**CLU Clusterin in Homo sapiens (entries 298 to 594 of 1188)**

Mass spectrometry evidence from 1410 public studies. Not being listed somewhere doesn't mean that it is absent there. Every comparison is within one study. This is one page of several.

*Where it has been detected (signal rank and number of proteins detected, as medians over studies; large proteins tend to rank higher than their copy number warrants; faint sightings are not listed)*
spinal cord — no. 410 of 820 (1 study)
Huh7 cells (Homo sapiens with Poliovirus) — no. 610 of 1800 (1 study)
primary hepatocytes — no. 1000 of 4900 (3 studies, 830 to 1100)
gingiva — no. 550 of 1400 (1 study)
ileum — no. 860 of 3500 (1 study)
T47D cells — no. 1000 of 4800 (7 studies, 570 to 2500)
myocardium — no. 780 of 2800 (1 study)
colorectal cancer organoid cells — no. 1000 of 4700 (2 studies, 830 to 1200)
outer foreskin — no. 360 of 600 (1 study)
RERF-LC-KJ cells — no. 850 of 3300 (1 study)
cervix — no. 320 of 460 (1 study)
iPSC-derived cardiomyocytes — no. 1200 of 6000 (5 studies, 220 to 1800)
pelvis — no. 1100 of 5400 (1 study)
Huh7 cells — no. 1300 of 6900 (13 studies, middle half 980 to 1500)
prostate cancer organoids — no. 1300 of 7100 (1 study)
red blood cells — no. 430 of 740 (2 studies, 340 to 520)
astrocytes (Homo sapiens with Human immunodeficiency virus 1 with Severe acute respiratory syndrome coronavirus 2) — no. 1200 of 5600 (1 study)
esophagus — no. 930 of 3400 (5 studies, 520 to 1200)
HUVEC — no. 1300 of 6300 (6 studies, 380 to 4200)
right ventricle myocardium — no. 820 of 2600 (1 study)
astrocytes (Homo sapiens with Severe acute respiratory syndrome coronavirus 2) — no. 1200 of 5600 (1 study)
tumor interstitial fluid — no. 780 of 2200 (1 study)
Hs 766T cells — no. 810 of 2400 (2 studies, 620 to 1000)
cerebellar cortex — no. 560 of 1100 (2 studies, 400 to 720)
skeletal muscle fibers — no. 770 of 2200 (7 studies, 610 to 1300)
liver microtissues — no. 610 of 1300 (1 study)
OVCAR-3 cells — no. 1400 of 7300 (3 studies, 1200 to 2200)
Huh7 cells (Homo sapiens with Severe acute respiratory syndrome coronavirus 2) — no. 1500 of 7600 (1 study)
Huh-7 Lunet cells — no. 880 of 2700 (1 study)
iPSC-derived cardiac cells — no. 1400 of 6800 (1 study)
nasal epithelium ALI culture (Homo sapiens with Severe acute respiratory syndrome coronavirus 2) — no. 1100 of 4300 (1 study)
hepatocytes — no. 1100 of 3800 (6 studies, 880 to 1300)
jejunal mucosa — no. 1400 of 6400 (1 study)
HepaRG cells — no. 840 of 2200 (3 studies, 140 to 1100)
iPSC-derived neural cells — no. 1600 of 8300 (1 study)
teratoma — no. 1100 of 3400 (1 study)
subplate — no. 530 of 830 (1 study)
lateral ganglionic eminence — no. 520 of 770 (1 study)
skeletal muscle — no. 900 of 2300 (14 studies, middle half 830 to 1100)
brain endothelial cells — no. 1800 of 8500 (1 study)
rectal cancer — no. 1200 of 4000 (1 study)
umbilical vein endothelial cells — no. 1400 of 5600 (4 studies, 710 to 4300)
granulosa cells — no. 1300 of 4600 (2 studies, 1200 to 1400)
lentoid bodies — no. 1800 of 8700 (1 study)
NCI-H838 cells — no. 1100 of 3100 (1 study)
duodenum — no. 730 of 1300 (2 studies, 650 to 810)
OVSAHO cells — no. 1400 of 5000 (1 study)
induced neurons — no. 1900 of 8700 (2 studies, 480 to 3300)
type 1 skeletal muscle fibers — no. 880 of 1900 (1 study)
Huh7 cells (Homo sapiens with MERS coronavirus) — no. 1700 of 6900 (1 study)
mammary xenograft tumor (Homo sapiens with Mus musculus) — no. 1800 of 8100 (1 study)
endometrial organoids — no. 660 of 1100 (1 study)
cultured adipocytes — no. 1600 of 6000 (1 study)
A549 cells (Homo sapiens with Simian adenovirus Y25 with Severe acute respiratory syndrome coronavirus 2) — no. 1600 of 6400 (1 study)
monocytes — no. 1200 of 3400 (2 studies, 140 to 2300)
pericytes (Homo sapiens with Severe acute respiratory syndrome coronavirus 2) — no. 1700 of 6500 (1 study)
placenta barrier model — no. 1800 of 7000 (1 study)
lung endothelial cells — no. 1900 of 8500 (1 study)
colon cancer cells — no. 1700 of 6100 (1 study)
colorectal adenoma — no. 1500 of 5200 (2 studies, 1300 to 1800)
endothelial cells — no. 1400 of 4300 (1 study)
ERα-CALUX cells — no. 1500 of 4700 (1 study)
soleus muscle — no. 1500 of 4700 (2 studies, 850 to 2100)
SK-BR-3 cells — no. 1600 of 5600 (3 studies, 820 to 2600)
BT-549 cells — no. 1800 of 7000 (3 studies, 220 to 2100)
A549-ACE2 cells (Homo sapiens with Severe acute respiratory syndrome-related coronavirus) — no. 1600 of 5700 (1 study)
HCC1937 cells — no. 1400 of 4100 (1 study)
kidney endothelial cells — no. 2000 of 8500 (1 study)
iPSC-derived cortical neurons — no. 1600 of 5500 (2 studies, 300 to 2900)
cardiac endothelial cells — no. 2000 of 8400 (1 study)
astrocytes — no. 1500 of 4800 (2 studies, 1300 to 1700)
neutrophils — no. 1600 of 5000 (1 study)
IMR-90 cells — no. 1900 of 7500 (1 study)
NCI-H660 cells — no. 2200 of 9500 (1 study)
NCI-H2030 cells — no. 1800 of 6200 (1 study)
induced pluripotent stem cells — no. 1900 of 7300 (14 studies, middle half 1500 to 2800)
NIH:OVCAR-3 cells — no. 1600 of 4900 (1 study)
H9 embryonic stem cells — no. 1500 of 4600 (1 study)
pericytes (Homo sapiens with Human immunodeficiency virus 1 with Severe acute respiratory syndrome coronavirus 2) — no. 1800 of 6500 (1 study)
epidermis of skin equivalent — no. 1400 of 3700 (1 study)
brain microvascular endothelial cells — no. 1600 of 4900 (5 studies, 680 to 2300)
dermal microvascular endothelial cells — no. 1900 of 6500 (1 study)
bone marrow mesenchymal stem cells — no. 980 of 1700 (1 study)
epidermis — no. 890 of 1400 (2 studies, 360 to 1400)
KM12SM cells — no. 1900 of 6700 (1 study)
A549-ACE2 cells (Homo sapiens with Severe acute respiratory syndrome coronavirus 2) — no. 1800 of 5700 (1 study)
embryonic stem cells — no. 2000 of 6900 (5 studies, 430 to 3200)
U2OS cells — no. 1700 of 4800 (20 studies, middle half 1500 to 2500)
liver sinusoidal endothelial cells — no. 2000 of 6800 (1 study)
KMS-34 cells — no. 1700 of 4700 (1 study)
pancreatic cancer cell lines — no. 1500 of 3500 (1 study)
cardiac microtissue — no. 1400 of 3300 (1 study)
prostate cancer cells — no. 2100 of 7100 (3 studies, 1300 to 3100)
pelvis bone marrow — no. 1900 of 5500 (1 study)
DKFZ-BT40 cells — no. 1900 of 5600 (1 study)
HaCaT cells — no. 2300 of 8400 (3 studies, 1600 to 5600)
iPSC-derived podocytes — no. 1500 of 3400 (1 study)
EA.hy926 cells — no. 2300 of 7900 (2 studies, 2200 to 2400)
GSC456 glioblastoma stem cells — no. 2200 of 7000 (1 study)
KURAMOCHI cells — no. 1900 of 5100 (1 study)
esophageal epithelium — no. 1300 of 2500 (1 study)
monocyte-derived macrophages — no. 1600 of 3700 (4 studies, 920 to 1800)
brown adipocytes — no. 1500 of 3100 (1 study)
VL-17A cells — no. 2100 of 6100 (1 study)
Huh7 cells (Homo sapiens with Zika virus) — no. 1100 of 1800 (1 study)
patient-derived glioblastoma cells — no. 1700 of 4100 (1 study)
aortic endothelial cells — no. 2100 of 6100 (2 studies, 2100 to 2200)
cortical neurons — no. 1300 of 2200 (1 study)
neurons — no. 2100 of 5800 (1 study)
proximal colon — no. 1100 of 1600 (1 study)
type 2 skeletal muscle fibers — no. 1200 of 1900 (1 study)
HepAD38 cells — no. 1800 of 4400 (1 study)
NCI-H929 cells — no. 2600 of 8500 (1 study)
synovial fibroblasts — no. 1800 of 4100 (2 studies, 510 to 3000)
SK-OV-3 cells — no. 2000 of 4900 (1 study)
adipocytes — no. 1700 of 3700 (2 studies, 1500 to 2000)
CD34+ bone marrow cells — no. 1800 of 4100 (1 study)
MCF-7 cells — no. 2100 of 5200 (18 studies, middle half 1500 to 2800)
double-positive cells — no. 2200 of 5800 (1 study)
blood neutrophils — no. 1700 of 3500 (8 studies, middle half 850 to 2600)
A549-ACE2 cells — no. 2300 of 6000 (2 studies, 1300 to 3300)
frontal lobe — no. 1600 of 3000 (1 study)
skin-derived mast cells — no. 1900 of 4100 (1 study)
MCF7 and T47D cells — no. 2500 of 7400 (1 study)
MRC-5 cells — no. 1800 of 3600 (2 studies, 840 to 2700)
intestinal epithelial cell monolayers — no. 2200 of 5500 (1 study)
bronchial epithelial cells — no. 1800 of 3700 (1 study)
NB1 cells — no. 2800 of 8300 (2 studies, 1900 to 3600)
dermal lymphatic endothelial cells — no. 2100 of 4600 (1 study)
HFFF-TERT fibroblasts (Homo sapiens with Human betaherpesvirus 5) — no. 2600 of 7000 (2 studies, 2300 to 2900)
vertebra bone marrow — no. 2300 of 5400 (1 study)
HepG2 cells — no. 2400 of 6200 (19 studies, middle half 1500 to 3000)
RD cells — no. 2800 of 7700 (2 studies, 2400 to 3100)
C3A cells — no. 1900 of 3400 (1 study)
colon goblet cells — no. 2600 of 6800 (1 study)
BT12 cells — no. 1500 of 2400 (1 study)
glioblastoma stem cells — no. 1900 of 3400 (1 study)
2-cell embryo — no. 2500 of 6100 (1 study)
NUGC-4 cells — no. 1500 of 2300 (1 study)
coronary artery smooth muscle cells — no. 1900 of 3400 (1 study)
dental plaque (microbial community with Homo sapiens) — no. 1600 of 2500 (1 study)
A549 cells — no. 2600 of 6300 (25 studies, middle half 2200 to 3100)
MFM223 and MDA-MB-231 cells — no. 2700 of 6900 (1 study)
IGROV1 cells — no. 2300 of 5200 (1 study)
pericytes — no. 2600 of 6500 (1 study)
bone marrow plasma cells — no. 2200 of 4400 (2 studies, 990 to 3400)
diffuse intrinsic pontine glioma cells — no. 1700 of 2600 (1 study)
PANC-1 cells — no. 2900 of 7800 (3 studies, 2300 to 4000)
3D bone model — no. 1900 of 3300 (1 study)
peripheral blood leukocytes — no. 2100 of 4100 (1 study)
H460 cells — no. 1800 of 3000 (1 study)
gastric cancer cell lines — no. 2900 of 7500 (1 study)
SW1710 cells — no. 1700 of 2500 (1 study)
NT2-D1 cells — no. 2300 of 4800 (1 study)
pheochromocytoma cells — no. 2100 of 3600 (1 study)
U-87 MG cells — no. 2900 of 7400 (3 studies, 1700 to 4000)
germinal vesicle oocytes — no. 2700 of 6000 (1 study)
stem cell-derived cardiomyocyte aggregates — no. 2200 of 4000 (1 study)
ARPE-19 cells — no. 3100 of 8300 (1 study)
iPS cells — no. 2100 of 3800 (4 studies, 2000 to 2800)
induced regulatory T cells — no. 2000 of 3500 (1 study)
fibroblasts (Homo sapiens with Human betaherpesvirus 5) — no. 2900 of 6900 (1 study)
macrophages — no. 2200 of 3900 (1 study)
enteroids — no. 2800 of 6300 (1 study)
keratinocytes — no. 2300 of 4300 (1 study)
pluripotent stem cell-derived neurons — no. 2300 of 4100 (1 study)
dental pulp stem cells — no. 2400 of 4400 (1 study)
A549-hACE2 cells — no. 2900 of 6700 (1 study)
293T cells — no. 3100 of 7600 (1 study)
Calu-3 cells — no. 3100 of 7400 (2 studies, 2400 to 3800)
Flp-In T-REx 293 cells — no. 3300 of 8300 (1 study)
coronary artery endothelial cells — no. 2300 of 3900 (2 studies, 1700 to 2800)
293T cells (Homo sapiens with Severe acute respiratory syndrome coronavirus 2) — no. 3200 of 7600 (1 study)
A549 cells (Homo sapiens with Severe acute respiratory syndrome coronavirus 2) — no. 2400 of 4100 (4 studies, 1800 to 3800)
NBL-S cells — no. 2300 of 3900 (1 study)
MDA-MB-231 cells — no. 2900 of 5900 (5 studies, 2100 to 5700)
DLD-1 cells — no. 2300 of 3800 (7 studies, 1600 to 3800)
skin fibroblasts — no. 2300 of 3700 (2 studies, 1800 to 2800)
iPSC-derived neuronal cells — no. 3300 of 7600 (1 study)
MCF7-TR cells — no. 2100 of 3100 (1 study)
neuroepithelial stem cells — no. 2200 of 3200 (1 study)
PC-3 cells — no. 3200 of 7200 (6 studies, 970 to 4000)
Caco-2 cells — no. 3100 of 6800 (3 studies, 3000 to 4300)
microglia — no. 3200 of 7200 (1 study)
hepatic stellate cells — no. 3100 of 6400 (1 study)
A549-hACE2 cells (Homo sapiens with Severe acute respiratory syndrome coronavirus 2) — no. 3100 of 6700 (1 study)
glioma stem cells — no. 3500 of 8500 (2 studies, 2800 to 4300)
pluripotent stem cells — no. 2900 of 5600 (1 study)
urothelial tumor cells — no. 2400 of 3700 (1 study)
LX-2 cells — no. 3300 of 7300 (2 studies, 2300 to 4300)
foreskin fibroblasts — no. 3000 of 6000 (2 studies, 1700 to 4300)
SW480 cells — no. 3400 of 7400 (6 studies, 1600 to 5200)
LS1034 cells — no. 3500 of 7900 (1 study)
LNCaP cells — no. 2300 of 3300 (2 studies, 1900 to 2700)
colon organoids — no. 3400 of 7500 (1 study)
MDA-MB-415 cells — no. 2500 of 4000 (1 study)
Caco-2 cells (Homo sapiens with Severe acute respiratory syndrome coronavirus 2) — no. 2900 of 5200 (3 studies, 2700 to 3300)
jejunal enteroids — no. 3300 of 6700 (1 study)
BT-474 cells — no. 3000 of 5800 (4 studies, 2700 to 3700)
H4 neuroglioma cells — no. 2300 of 3500 (1 study)
renal proximal tubular epithelial cells — no. 3500 of 7500 (1 study)
Huh7 xenograft tumor (Homo sapiens with Mus musculus) — no. 2700 of 4400 (1 study)
OV231 cells — no. 3400 of 7200 (1 study)
iPSC-derived dopaminergic neurons — no. 3800 of 8800 (1 study)
MRC-5 cells (Homo sapiens with Simian adenovirus Y25 with Severe acute respiratory syndrome coronavirus 2) — no. 3100 of 5900 (1 study)
fibroblasts — no. 2800 of 4700 (3 studies, 2600 to 3500)
SU.86.86 cells — no. 3600 of 7900 (1 study)
Hep3B2.1-7 cells — no. 3400 of 6600 (1 study)
cultured cancer cells — no. 3800 of 8300 (1 study)
A549 cells (Homo sapiens with Influenza A virus) — no. 3500 of 7100 (4 studies, 2100 to 5300)
renal proximal tubular epithelial cells (Homo sapiens with BK polyomavirus) — no. 3700 of 7500 (1 study)
HEL cells — no. 3100 of 5500 (1 study)
GAMG cells — no. 3600 of 7000 (2 studies, 3400 to 3700)
AML blasts — no. 3000 of 5000 (1 study)
neural stem cells — no. 3900 of 8400 (2 studies, 3600 to 4300)
MM.1S cells — no. 3200 of 5400 (5 studies, 2100 to 4500)
BE(2)-C cells — no. 3700 of 7400 (1 study)
SET-2 cells — no. 3300 of 5900 (1 study)
HCCLM3 cells — no. 3300 of 5800 (1 study)
HCT116 cells — no. 3500 of 6500 (16 studies, middle half 3000 to 3800)
U937 cells — no. 2900 of 4400 (1 study)
KM12C cells — no. 3600 of 6800 (1 study)
KYSE-270 cells — no. 4000 of 8300 (1 study)
HEK293T cells — no. 3700 of 7300 (3 studies, 3700 to 4100)
fibroblasts (Homo sapiens with human cytomegalovirus) — no. 3600 of 6600 (1 study)
Calu-3 cells (Homo sapiens with Severe acute respiratory syndrome coronavirus 2) — no. 3800 of 7400 (3 studies, 3300 to 3900)
VCaP cells — no. 3600 of 6300 (2 studies, 3400 to 3700)
MIA PaCa-2 cells — no. 3600 of 6000 (2 studies, 3200 to 4000)
T-REx-293 cells — no. 3900 of 7100 (2 studies, 3400 to 4500)
mobilized peripheral blood CD34+ cells — no. 4300 of 8300 (1 study)
transplanted colon organoids — no. 3200 of 4700 (1 study)
AsPC-1 cells — no. 3800 of 6700 (1 study)
iPSC-derived neurons — no. 4100 of 7500 (4 studies, 1300 to 5500)
HEK293 cells — no. 4000 of 7200 (20 studies, middle half 3400 to 4200)
NCI-H1568 cells — no. 4000 of 7200 (1 study)
neural progenitor cells — no. 4000 of 7300 (3 studies, 1900 to 4100)
blastocyst — no. 3600 of 5800 (1 study)
peripheral blood leukemia cells — no. 3600 of 5600 (3 studies, 2100 to 3700)
Ewing sarcoma xenograft tumors (Homo sapiens with Mus musculus) — no. 3600 of 5600 (1 study)
leukemic stem/progenitor cells — no. 4300 of 7800 (1 study)
HAP1 cells — no. 4400 of 8100 (4 studies, 2600 to 6300)
luminal progenitor cells — no. 3700 of 5800 (1 study)
CD4+CCR6- T cells — no. 3500 of 5000 (1 study)
jejunal enterocytes — no. 3900 of 6200 (1 study)
peripheral blood AML blasts — no. 3700 of 5500 (1 study)
lymphoma cell lines — no. 4800 of 9100 (1 study)
cervical squamous cell carcinoma cells — no. 4000 of 6300 (1 study)
HT-29 cells — no. 4700 of 8600 (2 studies, 4200 to 5200)
cancer-associated fibroblasts — no. 4100 of 6400 (1 study)
SK-N-BE(2) cells (Homo sapiens with Human alphaherpesvirus 3) — no. 3900 of 5600 (1 study)
MDA-MB-468 cells — no. 4700 of 8200 (2 studies, 3700 to 5700)
RKO cells — no. 4400 of 7000 (3 studies, 2900 to 4900)
mesenchymal stem cells — no. 4300 of 6900 (2 studies, 3400 to 5200)
HFFF-TERT fibroblasts (Homo sapiens with human cytomegalovirus) — no. 4500 of 7300 (1 study)
SKOV3-IP1 cells — no. 4200 of 6300 (1 study)
OCI-AML5 cells — no. 4100 of 5900 (1 study)
SK-N-BE(2) cells — no. 4400 of 6600 (2 studies, 3700 to 5000)
trophectoderm-like cells — no. 5000 of 8600 (1 study)
cancer cell lines — no. 4400 of 6600 (1 study)
HFFF2 cells (Homo sapiens with Human betaherpesvirus 5) — no. 4600 of 6800 (1 study)
HT-1080 cells — no. 5200 of 8500 (2 studies, 4200 to 6200)
SUM159PT cells — no. 4800 of 7200 (1 study)
SW620 cells — no. 4800 of 7200 (1 study)
SH-SY5Y cells — no. 5300 of 8400 (3 studies, 4300 to 6100)
HEK293 Flp-In cells — no. 5300 of 8400 (1 study)
CD34+ hematopoietic stem/progenitor cells — no. 4800 of 7000 (1 study)
MCF10A cells — no. 5100 of 7400 (3 studies, 2700 to 5100)
Flp-In 293 cells — no. 5300 of 7700 (1 study)
NCI-H1975 cells — no. 5400 of 7900 (1 study)
JJN-3 cells — no. 5700 of 8400 (1 study)
1321N1 cells — no. 6500 of 11000 (1 study)
D283 Med cells — no. 6300 of 9600 (1 study)

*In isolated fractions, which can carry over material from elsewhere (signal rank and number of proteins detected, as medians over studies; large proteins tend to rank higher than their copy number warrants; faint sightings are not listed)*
iPSC-derived astrocytes, culture medium — no. 1 of 3100 (1 study)
BxPC-3 cells, culture medium — no. 2 of 2600 (1 study)
cerebrospinal fluid, bead-enriched fraction — no. 3 of 880 (1 study)
HepaRG cells, culture medium — no. 2 of 260 (1 study)
cerebral organoids, extracellular vesicles — no. 6 of 1300 (1 study)
iPSC-derived cardiomyocytes, culture medium — no. 9 of 1500 (1 study)
amniotic fluid, extracellular vesicles — no. 15 of 3400 (3 studies, 9 to 21)
SUIT-2 cells, culture medium — no. 12 of 1900 (1 study)
lung cancer cell lines, culture medium — no. 23 of 4100 (1 study)
A549 cells, culture medium — no. 14 of 1400 (3 studies, 7 to 23)
PANC-1 cells, culture medium — no. 15 of 1600 (3 studies, 2 to 68)
cerebrospinal fluid, depleted of abundant proteins — no. 12 of 730 (4 studies, 10 to 15)
lung, insoluble fraction — no. 18 of 1400 (1 study)
aorta, anion exchange late peak — no. 17 of 1200 (1 study)
aorta, anion exchange early peak — no. 17 of 1200 (1 study)
brain microvascular endothelial cells, extracellular vesicles — no. 20 of 1500 (3 studies, 9 to 57)
nasal epithelial cells, mucus — no. 34 of 4000 (1 study)
aortic valve, core matrisome extract — no. 15 of 740 (1 study)
vitreous humor, depleted of abundant proteins — no. 8 of 210 (1 study)
U251 cells, culture medium — no. 8 of 200 (1 study)
bronchial epithelial cells, mucus — no. 37 of 4000 (1 study)
aqueous humor, depleted of abundant proteins — no. 14 of 530 (1 study)
dental pulp stem cells, culture medium — no. 30 of 2300 (1 study)
articular cartilage explants, culture medium — no. 14 of 460 (1 study)
aorta, whole extract — no. 24 of 1200 (1 study)